## Rattus norvegicus Akr1c9 (3-alpha-hydroxysteroid dehydrogenase) [P23457]

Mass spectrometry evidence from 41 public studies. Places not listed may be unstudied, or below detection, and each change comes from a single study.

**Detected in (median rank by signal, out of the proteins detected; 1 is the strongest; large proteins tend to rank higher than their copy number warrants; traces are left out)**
* primary hepatocytes; no. 32 of 2200 (1 study)
* liver; no. 56 of 3300 (13 studies, middle half 39 to 98)
* ovary; no. 110 of 2400 (1 study)
* liver microtissues; no. 150 of 880 (1 study)
* lung; no. 560 of 5100 (3 studies, 360 to 690)
* colon; no. 480 of 1800 (1 study)
* heart ventricle; no. 650 of 2100 (1 study)
* right ventricle; no. 1100 of 5300 (1 study)
* cochlea; no. 700 of 2000 (1 study)
* left ventricle; no. 1100 of 5400 (1 study)
* heart; no. 1200 of 4300 (8 studies, middle half 1100 to 1300)
* right atrium; no. 1400 of 5700 (1 study)
* heart left ventricle; no. 1100 of 3300 (2 studies, 1000 to 1100)
* left atrium; no. 1400 of 5600 (1 study)
* skeletal muscle; no. 1300 of 2600 (2 studies, 1100 to 1600)
* neurointermediate lobe of pituitary; no. 2300 of 7400 (2 studies)
* Sertoli cells; no. 1900 of 4400 (1 study)
* testis; no. 1700 of 2900 (3 studies, 1400 to 2500)
* cardiomyocyte-neuron co-culture; no. 1600 of 2500 (1 study)
* kidney; no. 2600 of 6200 (4 studies, 1300 to 4900)
* bone marrow mesenchymal stromal cells; no. 3700 of 7300 (1 study)
* trigeminal ganglion; no. 3200 of 4800 (1 study)
* spinal cord; no. 3900 of 7100 (1 study)

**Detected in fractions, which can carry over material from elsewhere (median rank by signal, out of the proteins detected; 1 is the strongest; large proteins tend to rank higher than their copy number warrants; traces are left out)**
* liver, microsomes; no. 250 of 5400 (1 study)
* primary hepatocytes, culture medium; no. 100 of 720 (1 study)

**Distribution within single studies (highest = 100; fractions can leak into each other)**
* liver 100, lung 7, skeletal muscle 2, heart 2, down to kidney 1
* lung 100, skeletal muscle 33, kidney 30, testis 18

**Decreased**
* angiotumoroid (tumor cells plus microvascular fragments) vs microvascular fragment spheroid, in angiotumoroids of primary rat breast tumor cells co-cultured with adipose-derived microvascular fragments in low-attachment culture vs spheroids of rat adipose-derived microvascular fragments grown in low-attachment culture: 1.5× (n=4)
* bile acid diet (1% w/w, 10 days) vs control diet, in colonic epithelial cells isolated from male Wistar Munich rats: 1.4× (n=5)

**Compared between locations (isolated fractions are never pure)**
* brain vs liver, in Rattus norvegicus: quantified only in liver (n=3)
* defect callus with scaffold vs contralateral bone, diabetic rats, 21 days, in femoral bone tissue of rats: 1.4× lower (n=4)
* kidney vs lung, in Rattus norvegicus: 4.8× lower (n=8, technical repeats)
* kidney vs liver, in Rattus norvegicus: 20× lower (n=3)
* left atrium vs left ventricle, in heart tissue of rats: 1.5× lower (n=3)
* lung vs kidney, in Rattus norvegicus: 3.1× higher (n=4)
* skeletal muscle vs liver, both fresh frozen, in Rattus norvegicus: 85× lower (n=4)
* testis vs liver, both fresh frozen, in Rattus norvegicus: 97× lower (n=4)
* testis vs kidney, in Rattus norvegicus: 1.6× lower (n=4)
* testis vs liver, in Rattus norvegicus: 38× lower (n=3)